SH2D2A – SH2 domain-containing protein 2A, Homo sapiens

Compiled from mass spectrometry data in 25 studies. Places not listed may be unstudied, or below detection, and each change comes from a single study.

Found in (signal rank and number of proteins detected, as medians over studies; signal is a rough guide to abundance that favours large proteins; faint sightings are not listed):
* CD8+ CAR-T cells: no. 1100 of 6400 (1 study)
* CD8+ T cells: no. 910 of 2900 (1 study)
* T cells: no. 1700 of 4000 (5 studies, 1500 to 2400)
* lymphoma cell lines: no. 3000 of 9100 (1 study)
* induced regulatory T cells: no. 2200 of 3500 (1 study)
* activated CD4+ T cells: no. 2400 of 3400 (1 study)
* memory T cells: no. 3200 of 5500 (1 study)
* peripheral blood mononuclear cells: no. 4100 of 6600 (1 study)
* Jurkat cells: no. 5000 of 7500 (1 study)
* RC-K8 cells: no. 5100 of 7800 (1 study)
* head and neck squamous cell carcinoma tumor: no. 5600 of 9200 (1 study)
* K562 cells: no. 5100 of 7400 (2 studies, 5000 to 5100)

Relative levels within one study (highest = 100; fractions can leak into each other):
* TALL-104 cells 100, MOLT-17 cells 52, NALM-16 cells 38, TMD5 cells 36, down to COG-LL-394h cells 6

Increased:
* anti-CD3/CD28 activation (12 h) vs unstimulated [human CD4+ T cells isolated from peripheral blood]: 9.2× (n=3)
* activation for 18 h vs unstimulated [human Jurkat T cells]: quantified only in 18 h (n=3)
* CDS2 knockout vs control sgRNA [human K562 leukemia cells]: 1.6× (n=4)
* EZH2 inhibitor vs DMSO [human OCI-Ly18 diffuse large B cell lymphoma cells]: quantified only in EZH2 inhibitor (n=4)
* DOT1L inhibitor plus EZH2 inhibitor vs DMSO [human OCI-Ly18 diffuse large B cell lymphoma cells]: quantified only in Combination (n=4)
* triciribine (24 h) vs DMSO (24 h) [human P12-ICHIKAWA T-cell acute lymphoblastic leukemia cells]: 1.3× (n=4)
* DOT1L inhibitor plus EZH2 inhibitor vs DMSO [human SU-DHL-6 diffuse large B cell lymphoma cells]: 1.5× (n=4)
* chronic vs acute stimulation at day 6 [in vitro stimulated primary human T cells]: 4.4× (n=3)
* chronic vs acute stimulation at day 8 [in vitro stimulated primary human T cells]: 4.9× (n=3)

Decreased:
* 10-fold excess cysteine vs complete medium (24 h) [human K562 cells]: 2× (n=4)

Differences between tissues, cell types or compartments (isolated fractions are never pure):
* MAIT cells vs non-MAIT CD3+ T cells [FACS-sorted T cell populations from peripheral blood of healthy adult volunteers]: 3.7× higher (n=3)
* nucleus vs cytosol, resting cells [Homo sapiens CD4+ T cells]: 1.9× lower (n=3)
* membrane/organelle fraction vs cytosol, resting cells [Homo sapiens CD4+ T cells]: 2.3× lower (n=3)
* 100,000 g pellet vs 10,000 g pellet [extracellular vesicles from conditioned medium of human Jurkat cells]: 2.2× higher (n=3)

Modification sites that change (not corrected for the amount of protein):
* Y216 phosphorylation (Q9NP31): imatinib-resistant ImR vs parental K562, both drug-free [human K562 chronic myeloid leukemia cells and their imatinib-resistant derivative ImR]: 6.5× higher (n=4)
* Y216 phosphorylation (Q9NP31): imatinib vs untreated in K562 [human K562 chronic myeloid leukemia cells and their imatinib-resistant derivative ImR]: 2× lower (n=4)
* Y216 tyrosine phosphorylation (Q9NP31): 3-IB-PP1 (15 min) vs DMSO [human TMD8 B-cell lymphoma cells expressing analog-sensitive CSK-T266G]: 4.6× higher (n=2)
* Y216 tyrosine phosphorylation (Q9NP31): 3-IB-PP1 (120 min) vs DMSO [human TMD8 B-cell lymphoma cells expressing analog-sensitive CSK-T266G]: 1.8× higher (n=2)
* Y260 phosphorylation (Q9NP31): imatinib-resistant ImR vs parental K562, both drug-free [human K562 chronic myeloid leukemia cells and their imatinib-resistant derivative ImR]: 7.8× higher (n=4)
* Y260 phosphorylation (Q9NP31): imatinib vs untreated in K562 [human K562 chronic myeloid leukemia cells and their imatinib-resistant derivative ImR]: 4.2× lower (n=4)
* Y280 phosphorylation (Q9NP31): imatinib-resistant ImR vs parental K562, both drug-free [human K562 chronic myeloid leukemia cells and their imatinib-resistant derivative ImR]: 3.3× higher (n=4)
* Y280 tyrosine phosphorylation (Q9NP31): 3-IB-PP1 (15 min) vs DMSO [human TMD8 B-cell lymphoma cells expressing analog-sensitive CSK-T266G]: 2.1× higher (n=2)
* Y290 phosphorylation (Q9NP31): imatinib-resistant ImR vs parental K562, both drug-free [human K562 chronic myeloid leukemia cells and their imatinib-resistant derivative ImR]: 10× higher (n=4)